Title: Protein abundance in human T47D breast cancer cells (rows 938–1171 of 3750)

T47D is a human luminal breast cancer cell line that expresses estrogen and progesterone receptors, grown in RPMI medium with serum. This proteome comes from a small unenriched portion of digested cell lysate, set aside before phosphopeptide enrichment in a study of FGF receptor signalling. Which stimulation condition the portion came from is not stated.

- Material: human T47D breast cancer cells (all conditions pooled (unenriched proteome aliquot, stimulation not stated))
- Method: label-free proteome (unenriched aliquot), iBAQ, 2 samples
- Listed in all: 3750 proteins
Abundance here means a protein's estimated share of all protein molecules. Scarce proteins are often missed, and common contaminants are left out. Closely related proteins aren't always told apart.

gene_name	name	abundance (%)	found_in
PPCS	Phosphopantothenate--cysteine ligase	0.015	2/2
SKIC8	Superkiller complex protein 8	0.015	2/2
IPO5	Importin-5	0.015	2/2
SMAP	Small acidic protein	0.015	2/2
KIF5B	Kinesin-1 heavy chain	0.015	2/2
ANKRD22	Ankyrin repeat domain-containing protein 22	0.015	2/2
ALDH18A1	Delta-1-pyrroline-5-carboxylate synthase	0.015	2/2
PURB	Transcriptional regulator protein Pur-beta	0.015	2/2
CAPRIN1	Caprin-1	0.015	2/2
RPS26/RPS26P11	Small ribosomal subunit protein eS26	0.015	1/2
EIF3F	Eukaryotic translation initiation factor 3 subunit F	0.015	2/2
CSDE1	Cold shock domain-containing protein E1	0.015	2/2
DBNL	Drebrin-like protein	0.015	2/2
PDLIM1	PDZ and LIM domain protein 1	0.015	2/2
DNM1L	Dynamin-1-like protein	0.015	2/2
HTATIP2	Protein HTATIP2	0.015	2/2
MRPS22	Small ribosomal subunit protein mS22	0.015	2/2
GNS	N-acetylglucosamine-6-sulfatase	0.015	2/2
HAT1	Histone acetyltransferase type B catalytic subunit	0.015	2/2
SPR	Sepiapterin reductase	0.015	2/2
SRSF5	Serine/arginine-rich splicing factor 5	0.015	2/2
PSMD5	26S proteasome non-ATPase regulatory subunit 5	0.015	2/2
UBA2	SUMO-activating enzyme subunit 2	0.015	2/2
ATP6V1A	V-type proton ATPase catalytic subunit A	0.015	2/2
SULT1A1	Sulfotransferase 1A1	0.015	2/2
AP3M1	AP-3 complex subunit mu-1	0.015	2/2
SCAMP3	Secretory carrier-associated membrane protein 3	0.015	2/2
NDUFB6	NADH dehydrogenase [ubiquinone] 1 beta subcomplex subunit 6	0.015	2/2
ASAH1	Acid ceramidase	0.015	2/2
ASNS	Asparagine synthetase [glutamine-hydrolyzing]	0.015	2/2
CTSB	Cathepsin B	0.015	2/2
LMAN1	Protein ERGIC-53	0.015	2/2
DCPS	m7GpppX diphosphatase	0.014	2/2
SUMO1	Small ubiquitin-related modifier 1	0.014	2/2
PSMD3	26S proteasome non-ATPase regulatory subunit 3	0.014	2/2
CAT	Catalase	0.014	2/2
TLN1	Talin-1	0.014	2/2
STAT1	Signal transducer and activator of transcription 1-alpha/beta	0.014	2/2
ALDH6A1	Methylmalonate-semialdehyde/malonate-semialdehyde dehydrogenase [acylating], mitochondrial	0.014	2/2
PFKM	ATP-dependent 6-phosphofructokinase, muscle type	0.014	2/2
NIBAN2	Protein Niban 2	0.014	2/2
VDAC3	Non-selective voltage-gated ion channel VDAC3	0.014	2/2
EIF3D	Eukaryotic translation initiation factor 3 subunit D	0.014	2/2
DHTKD1	2-oxoadipate dehydrogenase complex component E1	0.014	2/2
DUSP3	Dual specificity protein phosphatase 3	0.014	2/2
HACD3	Very-long-chain (3R)-3-hydroxyacyl-CoA dehydratase 3	0.014	2/2
JUP	Junction plakoglobin	0.014	2/2
RECQL	ATP-dependent DNA helicase Q1	0.014	2/2
PIN1	Peptidyl-prolyl cis-trans isomerase NIMA-interacting 1	0.014	2/2
DSP	Desmoplakin	0.014	2/2
PPIF	Peptidyl-prolyl cis-trans isomerase F, mitochondrial	0.014	2/2
CAP2	Adenylyl cyclase-associated protein 2	0.014	2/2
RBM7	RNA-binding protein 7	0.014	2/2
MTAP	S-methyl-5'-thioadenosine phosphorylase	0.014	2/2
GLB1	Beta-galactosidase	0.014	2/2
MYEF2	Myelin expression factor 2	0.014	2/2
HIBCH	3-hydroxyisobutyryl-CoA hydrolase, mitochondrial	0.014	2/2
MAP2K1	Dual specificity mitogen-activated protein kinase kinase 1	0.014	2/2
HMOX2	Heme oxygenase 2	0.014	2/2
C11orf54	Ester hydrolase C11orf54	0.014	2/2
ALDOC	Fructose-bisphosphate aldolase C	0.014	2/2
NQO1	NAD(P)H dehydrogenase [quinone] 1	0.014	2/2
UBXN1	UBX domain-containing protein 1	0.014	2/2
EIF4E	Eukaryotic translation initiation factor 4E	0.014	2/2
SF3B3	Splicing factor 3B subunit 3	0.014	2/2
NPLOC4	Nuclear protein localization protein 4 homolog	0.014	2/2
SARNP	SAP domain-containing ribonucleoprotein	0.014	2/2
CLU	Clusterin	0.014	2/2
UBXN4	UBX domain-containing protein 4	0.014	2/2
VBP1	Prefoldin subunit 3	0.014	2/2
CNP	2',3'-cyclic-nucleotide 3'-phosphodiesterase	0.014	2/2
ENAH	Protein enabled homolog	0.014	2/2
PTRH2	Peptidyl-tRNA hydrolase 2, mitochondrial	0.014	2/2
ESYT1	Extended synaptotagmin-1	0.014	2/2
PYGL	Glycogen phosphorylase, liver form	0.014	2/2
HDLBP	Vigilin	0.014	2/2
PRDX4	Peroxiredoxin-4	0.013	2/2
IPO9	Importin-9	0.013	2/2
UBAP2L	Ubiquitin-associated protein 2-like	0.013	2/2
KYNU	Kynureninase	0.013	2/2
CPT1A	Carnitine O-palmitoyltransferase 1, liver isoform	0.013	2/2
CDK5RAP3	CDK5 regulatory subunit-associated protein 3	0.013	2/2
TMED2	Transmembrane emp24 domain-containing protein 2	0.013	2/2
NFU1	NFU1 iron-sulfur cluster scaffold homolog, mitochondrial	0.013	2/2
RTN3	Reticulon-3	0.013	2/2
FAR1	Fatty acyl-CoA reductase 1	0.013	2/2
CYC1	Cytochrome c1, heme protein, mitochondrial	0.013	2/2
P4HA1	Prolyl 4-hydroxylase subunit alpha-1	0.013	2/2
BLMH	Bleomycin hydrolase	0.013	2/2
DDX5	Probable ATP-dependent RNA helicase DDX5	0.013	2/2
SNX3	Sorting nexin-3	0.013	2/2
NDUFA12	NADH dehydrogenase [ubiquinone] 1 alpha subcomplex subunit 12	0.013	2/2
YBX3	Y-box-binding protein 3	0.013	2/2
EIF3C/EIF3CL	Eukaryotic translation initiation factor 3 subunit C	0.013	2/2
TECR	Very-long-chain enoyl-CoA reductase	0.013	2/2
PSPH	Phosphoserine phosphatase	0.013	2/2
CTNNBL1	Beta-catenin-like protein 1	0.013	2/2
DHRS7	Dehydrogenase/reductase SDR family member 7	0.013	2/2
NGRN	Neugrin	0.013	1/2
MAGED2	Melanoma-associated antigen D2	0.013	2/2
TXNDC12	Thioredoxin domain-containing protein 12	0.013	2/2
TRAPPC4	Trafficking protein particle complex subunit 4	0.013	2/2
SMC2	Structural maintenance of chromosomes protein 2	0.013	2/2
CCDC47	PAT complex subunit CCDC47	0.013	2/2
RANGAP1	Ran GTPase-activating protein 1	0.013	2/2
NUP62	Nuclear pore glycoprotein p62	0.013	2/2
PDXDC1	Pyridoxal-dependent decarboxylase domain-containing protein 1	0.013	2/2
CD63	CD63 antigen	0.013	2/2
USP5	Ubiquitin carboxyl-terminal hydrolase 5	0.013	2/2
MPDU1	Mannose-P-dolichol utilization defect 1 protein	0.013	2/2
CLPP	ATP-dependent Clp protease proteolytic subunit, mitochondrial	0.013	2/2
FAHD1	Oxaloacetate tautomerase FAHD1, mitochondrial	0.013	2/2
PAFAH1B1	Platelet-activating factor acetylhydrolase IB subunit beta	0.013	2/2
ATPAF1	ATP synthase mitochondrial F1 complex assembly factor 1	0.013	2/2
CDK2	Cyclin-dependent kinase 2	0.013	2/2
NDRG3	Protein NDRG3	0.013	2/2
PDHA1	Pyruvate dehydrogenase E1 component subunit alpha, somatic form, mitochondrial	0.013	2/2
APEX1	DNA repair nuclease/redox regulator APEX1	0.012	2/2
SNX6	Sorting nexin-6	0.012	2/2
PSPC1	Paraspeckle component 1	0.012	2/2
SORD	Sorbitol dehydrogenase	0.012	2/2
SRP68	Signal recognition particle subunit SRP68	0.012	2/2
SF3B4	Splicing factor 3B subunit 4	0.012	2/2
NUBPL	Iron-sulfur cluster transfer protein NUBPL	0.012	2/2
MRPL49	Large ribosomal subunit protein mL49	0.012	2/2
LAMP2	Lysosome-associated membrane glycoprotein 2	0.012	2/2
IDH3A	Isocitrate dehydrogenase [NAD] subunit alpha, mitochondrial	0.012	2/2
SEC14L2	SEC14-like protein 2	0.012	2/2
PLS3	Plastin-3	0.012	2/2
PDHX	Pyruvate dehydrogenase protein X component, mitochondrial	0.012	2/2
DNAJC8	DnaJ homolog subfamily C member 8	0.012	2/2
MSI2	RNA-binding protein Musashi homolog 2	0.012	2/2
RAB5A	Ras-related protein Rab-5A	0.012	2/2
LANCL1	Glutathione S-transferase LANCL1	0.012	2/2
VRK1	Serine/threonine-protein kinase VRK1	0.012	2/2
AIP	AH receptor-interacting protein	0.012	2/2
SNRPB/SNRPN	Small nuclear ribonucleoprotein-associated proteins B and B'	0.012	1/2
ARPC1B	Actin-related protein 2/3 complex subunit 1B	0.012	2/2
PRKAR1A	cAMP-dependent protein kinase type I-alpha regulatory subunit	0.012	2/2
SH3GL1	Endophilin-A2	0.012	2/2
MRFAP1	MORF4 family-associated protein 1	0.012	2/2
MIX23	Protein MIX23	0.012	2/2
RAB8A	Ras-related protein Rab-8A	0.012	2/2
LONP1	Lon protease homolog, mitochondrial	0.012	2/2
UCHL5	Ubiquitin carboxyl-terminal hydrolase isozyme L5	0.012	2/2
GLRX5	Glutaredoxin-related protein 5, mitochondrial	0.012	2/2
GNAI3	Guanine nucleotide-binding protein G(i) subunit alpha-3	0.012	2/2
TXNDC9	Thioredoxin domain-containing protein 9	0.012	2/2
SRSF3	Serine/arginine-rich splicing factor 3	0.012	2/2
PPP3R1	Calcineurin subunit B type 1	0.012	2/2
SH3GLB2	Endophilin-B2	0.012	2/2
GYG1	Glycogenin-1	0.012	2/2
NENF	Neudesin	0.012	2/2
NIT2	Omega-amidase NIT2	0.012	2/2
SLC1A5	Neutral amino acid transporter B(0)	0.012	2/2
UBQLN1	Ubiquilin-1	0.012	2/2
IDE	Insulin-degrading enzyme	0.012	2/2
CLIC3	Chloride intracellular channel protein 3	0.012	2/2
DDX19A	ATP-dependent RNA helicase DDX19A	0.012	2/2
COPG1	Coatomer subunit gamma-1	0.012	2/2
NASP	Nuclear autoantigenic sperm protein	0.012	2/2
DNPEP	Aspartyl aminopeptidase	0.012	2/2
ENY2	Transcription and mRNA export factor ENY2	0.011	2/2
GUSB	Beta-glucuronidase	0.011	2/2
EIF4H	Eukaryotic translation initiation factor 4H	0.011	2/2
CLTB	Clathrin light chain B	0.011	2/2
DYNC1LI1	Cytoplasmic dynein 1 light intermediate chain 1	0.011	2/2
YKT6	Synaptobrevin homolog YKT6	0.011	2/2
CUL5	Cullin-5	0.011	2/2
TARS1	Threonine--tRNA ligase 1, cytoplasmic	0.011	2/2
CMC1	COX assembly mitochondrial protein homolog	0.011	2/2
PDCD10	Programmed cell death protein 10	0.011	2/2
IDH3B	Isocitrate dehydrogenase [NAD] subunit beta, mitochondrial	0.011	2/2
GSTO1	Glutathione S-transferase omega-1	0.011	2/2
RPE/RPEL1	Ribulose-phosphate 3-epimerase	0.011	2/2
AP2A1	AP-2 complex subunit alpha-1	0.011	2/2
SCD	Stearoyl-CoA desaturase	0.011	2/2
KLC1	Kinesin light chain 1	0.011	2/2
PGM2	Phosphopentomutase	0.011	2/2
ARPC5	Actin-related protein 2/3 complex subunit 5	0.011	2/2
VPS28	Vacuolar protein sorting-associated protein 28 homolog	0.011	2/2
TATDN1	Deoxyribonuclease TATDN1	0.011	2/2
EPS8L2	Epidermal growth factor receptor kinase substrate 8-like protein 2	0.011	2/2
LMF1	Lipase maturation factor	0.011	2/2
MRPL27	Large ribosomal subunit protein bL27m	0.011	2/2
LCMT1	Leucine carboxyl methyltransferase 1	0.011	2/2
RPL18A	Large ribosomal subunit protein eL20	0.011	1/2
LMCD1	LIM and cysteine-rich domains protein 1	0.011	2/2
RBBP4	Histone-binding protein RBBP4	0.011	2/2
SNRNP70	U1 small nuclear ribonucleoprotein 70 kDa	0.011	2/2
EIF2B2	Translation initiation factor eIF2B subunit beta	0.011	2/2
RDH11	Retinol dehydrogenase 11	0.011	2/2
THYN1	Thymocyte nuclear protein 1	0.011	2/2
ST14	Suppressor of tumorigenicity 14 protein	0.011	2/2
B2M	Beta-2-microglobulin	0.011	2/2
CSNK1A1	Casein kinase I isoform alpha	0.011	2/2
VARS1	Valine--tRNA ligase	0.011	2/2
TAX1BP3	Tax1-binding protein 3	0.011	2/2
MRPL11	Large ribosomal subunit protein uL11m	0.011	2/2
SAE1	SUMO-activating enzyme subunit 1	0.011	2/2
DYNC1I2	Cytoplasmic dynein 1 intermediate chain 2	0.011	2/2
RPL23	Large ribosomal subunit protein uL14	0.011	2/2
RBM12	RNA-binding protein 12	0.011	2/2
USO1	General vesicular transport factor p115	0.011	2/2
BSG	Basigin	0.011	2/2
SMS	Spermine synthase	0.011	2/2
PPP1R2/PPP1R2B	Protein phosphatase inhibitor 2	0.011	2/2
SDF2	Stromal cell-derived factor 2	0.011	2/2
GLUL	Glutamine synthetase	0.011	2/2
MSH2	DNA mismatch repair protein Msh2	0.011	2/2
GDI1	Rab GDP dissociation inhibitor alpha	0.011	2/2
PGM3	Phosphoacetylglucosamine mutase	0.011	2/2
DLG1	Disks large homolog 1	0.011	2/2
STAT3	Signal transducer and activator of transcription 3	0.011	2/2
SEC22B	Vesicle-trafficking protein SEC22b	0.011	2/2
MORF4L1	Mortality factor 4-like protein 1	0.011	2/2
RPL12	Large ribosomal subunit protein uL11	0.011	2/2
BDH1	D-beta-hydroxybutyrate dehydrogenase, mitochondrial	0.011	2/2
TPMT	Thiopurine S-methyltransferase	0.01	2/2
CYB5B	Cytochrome b5 type B	0.01	2/2
ARFGAP1	ADP-ribosylation factor GTPase-activating protein 1	0.01	2/2
TP53RK	EKC/KEOPS complex subunit TP53RK	0.01	2/2
FAU	Ubiquitin-like FUBI-ribosomal protein eS30 fusion protein	0.01	2/2
ATXN3	Ataxin-3	0.01	2/2
RPL37A	Large ribosomal subunit protein eL43	0.01	2/2
MCM7	DNA replication licensing factor MCM7	0.01	2/2
MRPS23	Small ribosomal subunit protein mS23	0.01	2/2
PIP4K2C	Phosphatidylinositol 5-phosphate 4-kinase type-2 gamma	0.01	2/2
SPRYD7	SPRY domain-containing protein 7	0.01	2/2
SF3B2	Splicing factor 3B subunit 2	0.01	2/2
SEC62	Translocation protein SEC62	0.01	2/2
STK24	Serine/threonine-protein kinase 24	0.01	2/2
MRPL46	Large ribosomal subunit protein mL46	0.01	2/2
CSRP1	Cysteine and glycine-rich protein 1	0.01	2/2